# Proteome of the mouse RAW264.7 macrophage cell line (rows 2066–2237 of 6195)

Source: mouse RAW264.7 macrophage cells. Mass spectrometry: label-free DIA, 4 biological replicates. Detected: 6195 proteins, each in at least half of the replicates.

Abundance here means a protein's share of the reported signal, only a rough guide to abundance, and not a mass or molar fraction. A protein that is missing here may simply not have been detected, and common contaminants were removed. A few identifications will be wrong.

{"symbol": "Hmgn5", "protein": "High mobility group nucleosome-binding domain-containing protein 5", "abundance (ppm)": 44, "seen_in": "4/4"}
{"symbol": "Bid", "protein": "BH3-interacting domain death agonist", "abundance (ppm)": 44, "seen_in": "4/4"}
{"symbol": "Mylk", "protein": "Myosin light chain kinase, smooth muscle", "abundance (ppm)": 44, "seen_in": "3/4"}
{"symbol": "Dcakd", "protein": "Dephospho-CoA kinase domain-containing protein", "abundance (ppm)": 44, "seen_in": "4/4"}
{"symbol": "Dhrs7", "protein": "Dehydrogenase/reductase SDR family member 7", "abundance (ppm)": 44, "seen_in": "4/4"}
{"symbol": "Sh3pxd2b", "protein": "SH3 and PX domain-containing protein 2B", "abundance (ppm)": 44, "seen_in": "4/4"}
{"symbol": "Sltm", "protein": "SAFB-like transcription modulator", "abundance (ppm)": 44, "seen_in": "4/4"}
{"symbol": "Lrch4", "protein": "Leucine-rich repeat and calponin homology domain-containing protein 4", "abundance (ppm)": 44, "seen_in": "4/4"}
{"symbol": "Epb41", "protein": "Protein 4.1", "abundance (ppm)": 44, "seen_in": "4/4"}
{"symbol": "Fxr2", "protein": "RNA-binding protein FXR2", "abundance (ppm)": 44, "seen_in": "4/4"}
{"symbol": "Nras", "protein": "GTPase NRas", "abundance (ppm)": 44, "seen_in": "4/4"}
{"symbol": "Mrpl22", "protein": "Large ribosomal subunit protein uL22m", "abundance (ppm)": 44, "seen_in": "4/4"}
{"symbol": "Cd36", "protein": "Platelet glycoprotein 4", "abundance (ppm)": 44, "seen_in": "4/4"}
{"symbol": "Pmvk", "protein": "Phosphomevalonate kinase", "abundance (ppm)": 44, "seen_in": "4/4"}
{"symbol": "Pam16", "protein": "Mitochondrial import inner membrane translocase subunit TIM16", "abundance (ppm)": 44, "seen_in": "4/4"}
{"symbol": "Copg2", "protein": "Coatomer subunit gamma-2", "abundance (ppm)": 44, "seen_in": "4/4"}
{"symbol": "Smu1", "protein": "WD40 repeat-containing protein SMU1", "abundance (ppm)": 44, "seen_in": "4/4"}
{"symbol": "Ppp3ca", "protein": "Protein phosphatase 3 catalytic subunit alpha", "abundance (ppm)": 44, "seen_in": "4/4"}
{"symbol": "Dars2", "protein": "Aspartate--tRNA ligase, mitochondrial", "abundance (ppm)": 44, "seen_in": "4/4"}
{"symbol": "Crlf3", "protein": "Cytokine receptor-like factor 3", "abundance (ppm)": 44, "seen_in": "4/4"}
{"symbol": "Evi2b", "protein": "Protein EVI2B", "abundance (ppm)": 44, "seen_in": "4/4"}
{"symbol": "Trim14", "protein": "Tripartite motif-containing protein 14", "abundance (ppm)": 44, "seen_in": "4/4"}
{"symbol": "Pfdn6", "protein": "Prefoldin subunit 6", "abundance (ppm)": 44, "seen_in": "4/4"}
{"symbol": "Nol10", "protein": "Nucleolar protein 10", "abundance (ppm)": 43, "seen_in": "4/4"}
{"symbol": "Erh", "protein": "Enhancer of rudimentary homolog", "abundance (ppm)": 43, "seen_in": "4/4"}
{"symbol": "Cpne1", "protein": "Copine-1", "abundance (ppm)": 43, "seen_in": "4/4"}
{"symbol": "Sdad1", "protein": "Protein SDA1 homolog", "abundance (ppm)": 43, "seen_in": "4/4"}
{"symbol": "Mgst3", "protein": "Glutathione S-transferase 3, mitochondrial", "abundance (ppm)": 43, "seen_in": "4/4"}
{"symbol": "Abcd3", "protein": "ATP-binding cassette sub-family D member 3", "abundance (ppm)": 43, "seen_in": "4/4"}
{"symbol": "Fam136a", "protein": "Protein FAM136A", "abundance (ppm)": 43, "seen_in": "4/4"}
{"symbol": "Cr1l", "protein": "Complement component receptor 1-like protein", "abundance (ppm)": 43, "seen_in": "4/4"}
{"symbol": "Oga", "protein": "Protein O-GlcNAcase", "abundance (ppm)": 43, "seen_in": "4/4"}
{"symbol": "Ptgr1", "protein": "Prostaglandin reductase 1", "abundance (ppm)": 43, "seen_in": "4/4"}
{"symbol": "Ppp6r3", "protein": "Serine/threonine-protein phosphatase 6 regulatory subunit 3", "abundance (ppm)": 43, "seen_in": "4/4"}
{"symbol": "Fam3c", "protein": "Protein FAM3C", "abundance (ppm)": 43, "seen_in": "4/4"}
{"symbol": "Srgap2", "protein": "SLIT-ROBO Rho GTPase-activating protein 2", "abundance (ppm)": 43, "seen_in": "4/4"}
{"symbol": "Cwc22", "protein": "Pre-mRNA-splicing factor CWC22 homolog", "abundance (ppm)": 43, "seen_in": "4/4"}
{"symbol": "Cc2d1b", "protein": "Coiled-coil and C2 domain-containing protein 1B", "abundance (ppm)": 43, "seen_in": "4/4"}
{"symbol": "Supt6h", "protein": "Transcription elongation factor SPT6", "abundance (ppm)": 43, "seen_in": "4/4"}
{"symbol": "Vma12", "protein": "Vacuolar ATPase assembly protein VMA12", "abundance (ppm)": 43, "seen_in": "4/4"}
{"symbol": "Dcun1d1", "protein": "DCN1-like protein 1", "abundance (ppm)": 43, "seen_in": "4/4"}
{"symbol": "Usp8", "protein": "Ubiquitin carboxyl-terminal hydrolase 8", "abundance (ppm)": 43, "seen_in": "4/4"}
{"symbol": "Vps16", "protein": "Vacuolar protein sorting-associated protein 16 homolog", "abundance (ppm)": 43, "seen_in": "4/4"}
{"symbol": "Oasl1", "protein": "2'-5'-oligoadenylate synthase-like protein 1", "abundance (ppm)": 43, "seen_in": "4/4"}
{"symbol": "Ehbp1l1", "protein": "EH domain-binding protein 1-like protein 1", "abundance (ppm)": 43, "seen_in": "4/4"}
{"symbol": "Vwa8", "protein": "von Willebrand factor A domain-containing protein 8", "abundance (ppm)": 43, "seen_in": "4/4"}
{"symbol": "Thyn1", "protein": "Thymocyte nuclear protein 1", "abundance (ppm)": 43, "seen_in": "4/4"}
{"symbol": "Sptbn1", "protein": "Spectrin beta chain, non-erythrocytic 1", "abundance (ppm)": 43, "seen_in": "4/4"}
{"symbol": "Pigs", "protein": "GPI-anchor transamidase component PIGS", "abundance (ppm)": 43, "seen_in": "4/4"}
{"symbol": "Bud23", "protein": "18S rRNA (guanine-N(7))-methyltransferase", "abundance (ppm)": 43, "seen_in": "4/4"}
{"symbol": "Tfe3", "protein": "Transcription factor E3", "abundance (ppm)": 43, "seen_in": "4/4"}
{"symbol": "Rpia", "protein": "Ribose-5-phosphate isomerase", "abundance (ppm)": 43, "seen_in": "4/4"}
{"symbol": "Cnot3", "protein": "CCR4-NOT transcription complex subunit 3", "abundance (ppm)": 43, "seen_in": "4/4"}
{"symbol": "Sgpp1", "protein": "Sphingosine-1-phosphate phosphatase 1", "abundance (ppm)": 42, "seen_in": "4/4"}
{"symbol": "Riox1", "protein": "Ribosomal oxygenase 1", "abundance (ppm)": 42, "seen_in": "4/4"}
{"symbol": "Mcmbp", "protein": "Mini-chromosome maintenance complex-binding protein", "abundance (ppm)": 42, "seen_in": "4/4"}
{"symbol": "Add3", "protein": "Gamma-adducin", "abundance (ppm)": 42, "seen_in": "4/4"}
{"symbol": "Rassf2", "protein": "Ras association domain-containing protein 2", "abundance (ppm)": 42, "seen_in": "4/4"}
{"symbol": "Zmpste24", "protein": "CAAX prenyl protease 1 homolog", "abundance (ppm)": 42, "seen_in": "4/4"}
{"symbol": "B4galt1", "protein": "Beta-1,4-galactosyltransferase 1", "abundance (ppm)": 42, "seen_in": "4/4"}
{"symbol": "Pals2", "protein": "Protein PALS2", "abundance (ppm)": 42, "seen_in": "4/4"}
{"symbol": "Crnkl1", "protein": "Crooked neck-like protein 1", "abundance (ppm)": 42, "seen_in": "4/4"}
{"symbol": "Necap2", "protein": "Adaptin ear-binding coat-associated protein 2", "abundance (ppm)": 42, "seen_in": "4/4"}
{"symbol": "Lyrm4", "protein": "LYR motif-containing protein 4", "abundance (ppm)": 42, "seen_in": "4/4"}
{"symbol": "Echdc1", "protein": "Ethylmalonyl-CoA decarboxylase", "abundance (ppm)": 42, "seen_in": "4/4"}
{"symbol": "Emc4", "protein": "ER membrane protein complex subunit 4", "abundance (ppm)": 42, "seen_in": "4/4"}
{"symbol": "Hdac1", "protein": "Histone deacetylase 1", "abundance (ppm)": 42, "seen_in": "4/4"}
{"symbol": "Glmp", "protein": "Glycosylated lysosomal membrane protein", "abundance (ppm)": 42, "seen_in": "4/4"}
{"symbol": "Eif4g3", "protein": "Eukaryotic translation initiation factor 4 gamma 3", "abundance (ppm)": 42, "seen_in": "4/4"}
{"symbol": "Smarce1", "protein": "SWI/SNF-related matrix-associated actin-dependent regulator of chromatin subfamily E member 1", "abundance (ppm)": 42, "seen_in": "4/4"}
{"symbol": "Ahcyl1", "protein": "S-adenosylhomocysteine hydrolase-like protein 1", "abundance (ppm)": 42, "seen_in": "4/4"}
{"symbol": "Dennd4c", "protein": "DENN domain-containing protein 4C", "abundance (ppm)": 42, "seen_in": "4/4"}
{"symbol": "Mrpl27", "protein": "Large ribosomal subunit protein bL27m", "abundance (ppm)": 42, "seen_in": "4/4"}
{"symbol": "Zbtb8os", "protein": "Protein archease", "abundance (ppm)": 42, "seen_in": "4/4"}
{"symbol": "Aspscr1", "protein": "Tether containing UBX domain for GLUT4", "abundance (ppm)": 42, "seen_in": "4/4"}
{"symbol": "Mapk14", "protein": "Mitogen-activated protein kinase 14", "abundance (ppm)": 42, "seen_in": "4/4"}
{"symbol": "Npepl1", "protein": "Probable aminopeptidase NPEPL1", "abundance (ppm)": 42, "seen_in": "4/4"}
{"symbol": "Coq9", "protein": "Ubiquinone biosynthesis protein COQ9, mitochondrial", "abundance (ppm)": 42, "seen_in": "4/4"}
{"symbol": "Sypl1", "protein": "Synaptophysin-like protein 1", "abundance (ppm)": 42, "seen_in": "4/4"}
{"symbol": "Mrpl14", "protein": "Large ribosomal subunit protein uL14m", "abundance (ppm)": 41, "seen_in": "4/4"}
{"symbol": "Arih1", "protein": "E3 ubiquitin-protein ligase ARIH1", "abundance (ppm)": 41, "seen_in": "4/4"}
{"symbol": "Ap2a1", "protein": "AP-2 complex subunit alpha-1", "abundance (ppm)": 41, "seen_in": "4/4"}
{"symbol": "Prcp", "protein": "Lysosomal Pro-X carboxypeptidase", "abundance (ppm)": 41, "seen_in": "4/4"}
{"symbol": "Chmp3", "protein": "Charged multivesicular body protein 3", "abundance (ppm)": 41, "seen_in": "4/4"}
{"symbol": "Cpsf3", "protein": "Cleavage and polyadenylation specificity factor subunit 3", "abundance (ppm)": 41, "seen_in": "4/4"}
{"symbol": "Pdlim2", "protein": "PDZ and LIM domain protein 2", "abundance (ppm)": 41, "seen_in": "4/4"}
{"symbol": "Aatf", "protein": "Protein AATF", "abundance (ppm)": 41, "seen_in": "4/4"}
{"symbol": "Cbl", "protein": "E3 ubiquitin-protein ligase CBL", "abundance (ppm)": 41, "seen_in": "4/4"}
{"symbol": "Clasp2", "protein": "CLIP-associating protein 2", "abundance (ppm)": 41, "seen_in": "4/4"}
{"symbol": "Dock8", "protein": "Dedicator of cytokinesis protein 8", "abundance (ppm)": 41, "seen_in": "4/4"}
{"symbol": "Acy1", "protein": "Aminoacylase-1", "abundance (ppm)": 41, "seen_in": "4/4"}
{"symbol": "Syk", "protein": "Tyrosine-protein kinase SYK", "abundance (ppm)": 41, "seen_in": "4/4"}
{"symbol": "Cd2ap", "protein": "CD2-associated protein", "abundance (ppm)": 41, "seen_in": "4/4"}
{"symbol": "Neu1", "protein": "Sialidase-1", "abundance (ppm)": 41, "seen_in": "4/4"}
{"symbol": "Cbx5", "protein": "Chromobox protein homolog 5", "abundance (ppm)": 41, "seen_in": "4/4"}
{"symbol": "Pold1", "protein": "DNA polymerase delta catalytic subunit", "abundance (ppm)": 41, "seen_in": "4/4"}
{"symbol": "Golm1", "protein": "Golgi membrane protein 1", "abundance (ppm)": 41, "seen_in": "4/4"}
{"symbol": "Usp9x", "protein": "Ubiquitin carboxyl-terminal hydrolase 9X", "abundance (ppm)": 41, "seen_in": "4/4"}
{"symbol": "Ddx56", "protein": "Probable ATP-dependent RNA helicase DDX56", "abundance (ppm)": 41, "seen_in": "4/4"}
{"symbol": "Pdk3", "protein": "[Pyruvate dehydrogenase (acetyl-transferring)] kinase isozyme 3, mitochondrial", "abundance (ppm)": 41, "seen_in": "4/4"}
{"symbol": "Cd180", "protein": "CD180 antigen", "abundance (ppm)": 41, "seen_in": "4/4"}
{"symbol": "Trpv2", "protein": "Transient receptor potential cation channel subfamily V member 2", "abundance (ppm)": 41, "seen_in": "4/4"}
{"symbol": "Brcc3", "protein": "Lys-63-specific deubiquitinase BRCC36", "abundance (ppm)": 41, "seen_in": "4/4"}
{"symbol": "Oas1a", "protein": "2'-5'-oligoadenylate synthase 1A", "abundance (ppm)": 41, "seen_in": "4/4"}
{"symbol": "Dgkz", "protein": "Diacylglycerol kinase zeta", "abundance (ppm)": 41, "seen_in": "4/4"}
{"symbol": "Ubfd1", "protein": "Ubiquitin domain-containing protein UBFD1", "abundance (ppm)": 41, "seen_in": "4/4"}
{"symbol": "Rad50", "protein": "DNA repair protein RAD50", "abundance (ppm)": 41, "seen_in": "4/4"}
{"symbol": "Thoc3", "protein": "THO complex subunit 3", "abundance (ppm)": 41, "seen_in": "4/4"}
{"symbol": "Nup107", "protein": "Nuclear pore complex protein Nup107", "abundance (ppm)": 41, "seen_in": "4/4"}
{"symbol": "Elp3", "protein": "Elongator complex protein 3", "abundance (ppm)": 41, "seen_in": "4/4"}
{"symbol": "Gga2", "protein": "ADP-ribosylation factor-binding protein GGA2", "abundance (ppm)": 41, "seen_in": "4/4"}
{"symbol": "Tmsb4x", "protein": "Thymosin beta-4", "abundance (ppm)": 41, "seen_in": "4/4"}
{"symbol": "Ccdc124", "protein": "Coiled-coil domain-containing protein 124", "abundance (ppm)": 41, "seen_in": "4/4"}
{"symbol": "Atp6v1f", "protein": "V-type proton ATPase subunit F", "abundance (ppm)": 40, "seen_in": "4/4"}
{"symbol": "Prkaa1", "protein": "5'-AMP-activated protein kinase catalytic subunit alpha-1", "abundance (ppm)": 40, "seen_in": "4/4"}
{"symbol": "Adam17", "protein": "Disintegrin and metalloproteinase domain-containing protein 17", "abundance (ppm)": 40, "seen_in": "4/4"}
{"symbol": "Sp100", "protein": "Nuclear autoantigen Sp-100", "abundance (ppm)": 40, "seen_in": "4/4"}
{"symbol": "Strip1", "protein": "Striatin-interacting protein 1", "abundance (ppm)": 40, "seen_in": "4/4"}
{"symbol": "Nemf", "protein": "Ribosome quality control complex subunit NEMF", "abundance (ppm)": 40, "seen_in": "4/4"}
{"symbol": "Cpsf1", "protein": "Cleavage and polyadenylation specificity factor subunit 1", "abundance (ppm)": 40, "seen_in": "4/4"}
{"symbol": "Iws1", "protein": "Protein IWS1 homolog", "abundance (ppm)": 40, "seen_in": "4/4"}
{"symbol": "Slc25a10", "protein": "Mitochondrial dicarboxylate carrier", "abundance (ppm)": 40, "seen_in": "4/4"}
{"symbol": "Cenpv", "protein": "Centromere protein V", "abundance (ppm)": 40, "seen_in": "4/4"}
{"symbol": "Nup43", "protein": "Nucleoporin Nup43", "abundance (ppm)": 40, "seen_in": "4/4"}
{"symbol": "Ctsl", "protein": "Procathepsin L", "abundance (ppm)": 40, "seen_in": "4/4"}
{"symbol": "Dtx3l", "protein": "E3 ubiquitin-protein ligase DTX3L", "abundance (ppm)": 40, "seen_in": "4/4"}
{"symbol": "Pds5b", "protein": "Sister chromatid cohesion protein PDS5 homolog B", "abundance (ppm)": 40, "seen_in": "4/4"}
{"symbol": "Tiprl", "protein": "TIP41-like protein", "abundance (ppm)": 40, "seen_in": "4/4"}
{"symbol": "Dad1", "protein": "Dolichyl-diphosphooligosaccharide--protein glycosyltransferase subunit DAD1", "abundance (ppm)": 40, "seen_in": "4/4"}
{"symbol": "Brox", "protein": "BRO1 domain-containing protein BROX", "abundance (ppm)": 40, "seen_in": "4/4"}
{"symbol": "Opa1", "protein": "Dynamin-like GTPase OPA1, mitochondrial", "abundance (ppm)": 40, "seen_in": "4/4"}
{"symbol": "Cybc1", "protein": "Cytochrome b-245 chaperone 1", "abundance (ppm)": 40, "seen_in": "4/4"}
{"symbol": "Sephs1", "protein": "Selenide, water dikinase 1", "abundance (ppm)": 40, "seen_in": "4/4"}
{"symbol": "Steap3", "protein": "Metalloreductase STEAP3", "abundance (ppm)": 40, "seen_in": "4/4"}
{"symbol": "Scpep1", "protein": "Retinoid-inducible serine carboxypeptidase", "abundance (ppm)": 40, "seen_in": "4/4"}
{"symbol": "Hsd17b8", "protein": "(3R)-3-hydroxyacyl-CoA dehydrogenase", "abundance (ppm)": 40, "seen_in": "4/4"}
{"symbol": "Sh3glb2", "protein": "Endophilin-B2", "abundance (ppm)": 40, "seen_in": "4/4"}
{"symbol": "Exosc2", "protein": "Exosome complex component RRP4", "abundance (ppm)": 40, "seen_in": "4/4"}
{"symbol": "Adprs", "protein": "ADP-ribosylhydrolase ARH3", "abundance (ppm)": 40, "seen_in": "4/4"}
{"symbol": "Pccb", "protein": "Propionyl-CoA carboxylase beta chain, mitochondrial", "abundance (ppm)": 40, "seen_in": "4/4"}
{"symbol": "Ppp3cb", "protein": "Serine/threonine-protein phosphatase 2B catalytic subunit beta isoform", "abundance (ppm)": 40, "seen_in": "4/4"}
{"symbol": "Tomm40", "protein": "Mitochondrial import receptor subunit TOM40 homolog", "abundance (ppm)": 40, "seen_in": "4/4"}
{"symbol": "Atl2", "protein": "Atlastin-2", "abundance (ppm)": 40, "seen_in": "4/4"}
{"symbol": "Mrpl1", "protein": "Large ribosomal subunit protein uL1m", "abundance (ppm)": 40, "seen_in": "4/4"}
{"symbol": "Them6", "protein": "Protein THEM6", "abundance (ppm)": 40, "seen_in": "4/4"}
{"symbol": "Vti1a", "protein": "Vesicle transport through interaction with t-SNAREs homolog 1A", "abundance (ppm)": 40, "seen_in": "4/4"}
{"symbol": "Pygb", "protein": "Glycogen phosphorylase, brain form", "abundance (ppm)": 40, "seen_in": "4/4"}
{"symbol": "Znf622", "protein": "Cytoplasmic 60S subunit biogenesis factor ZNF622", "abundance (ppm)": 39, "seen_in": "4/4"}
{"symbol": "Apmap", "protein": "Adipocyte plasma membrane-associated protein", "abundance (ppm)": 39, "seen_in": "4/4"}
{"symbol": "Npc1", "protein": "NPC intracellular cholesterol transporter 1", "abundance (ppm)": 39, "seen_in": "4/4"}
{"symbol": "Mavs", "protein": "Mitochondrial antiviral-signaling protein", "abundance (ppm)": 39, "seen_in": "4/4"}
{"symbol": "Dus3l", "protein": "tRNA-dihydrouridine(47) synthase [NAD(P)(+)]-like", "abundance (ppm)": 39, "seen_in": "4/4"}
{"symbol": "Ube2o", "protein": "(E3-independent) E2 ubiquitin-conjugating enzyme UBE2O", "abundance (ppm)": 39, "seen_in": "4/4"}
{"symbol": "Rbm22", "protein": "Pre-mRNA-splicing factor RBM22", "abundance (ppm)": 39, "seen_in": "4/4"}
{"symbol": "Pym1", "protein": "Partner of Y14 and mago", "abundance (ppm)": 39, "seen_in": "4/4"}
{"symbol": "Praf2", "protein": "PRA1 family protein 2", "abundance (ppm)": 39, "seen_in": "4/4"}
{"symbol": "Rftn1", "protein": "Raftlin", "abundance (ppm)": 39, "seen_in": "4/4"}
{"symbol": "Camk2d", "protein": "Calcium/calmodulin-dependent protein kinase type II subunit delta", "abundance (ppm)": 39, "seen_in": "4/4"}
{"symbol": "Vps4a", "protein": "Vacuolar protein sorting-associated protein 4A", "abundance (ppm)": 39, "seen_in": "4/4"}
{"symbol": "Pus1", "protein": "Pseudouridylate synthase 1 homolog", "abundance (ppm)": 39, "seen_in": "4/4"}
{"symbol": "Bag2", "protein": "BAG family molecular chaperone regulator 2", "abundance (ppm)": 39, "seen_in": "4/4"}
{"symbol": "Aqr", "protein": "RNA helicase aquarius", "abundance (ppm)": 39, "seen_in": "4/4"}
{"symbol": "Tbc1d5", "protein": "TBC1 domain family member 5", "abundance (ppm)": 39, "seen_in": "4/4"}
{"symbol": "Xpo5", "protein": "Exportin-5", "abundance (ppm)": 39, "seen_in": "4/4"}
{"symbol": "Spout1", "protein": "28S rRNA (uridine-N(3))-methyltransferase", "abundance (ppm)": 39, "seen_in": "4/4"}
{"symbol": "Far1", "protein": "Fatty acyl-CoA reductase 1", "abundance (ppm)": 39, "seen_in": "4/4"}
{"symbol": "Tpd52l2", "protein": "Tumor protein D54", "abundance (ppm)": 39, "seen_in": "4/4"}
{"symbol": "Ephx1", "protein": "Epoxide hydrolase 1", "abundance (ppm)": 39, "seen_in": "4/4"}
{"symbol": "Gpaa1", "protein": "GPI-anchor transamidase component GPAA1", "abundance (ppm)": 39, "seen_in": "4/4"}
{"symbol": "Nol7", "protein": "U3 small nucleolar RNA-associated protein NOL7", "abundance (ppm)": 39, "seen_in": "4/4"}
{"symbol": "Pdk1", "protein": "[Pyruvate dehydrogenase (acetyl-transferring)] kinase isozyme 1, mitochondrial", "abundance (ppm)": 39, "seen_in": "4/4"}
{"symbol": "Erlin2", "protein": "Erlin-2", "abundance (ppm)": 39, "seen_in": "4/4"}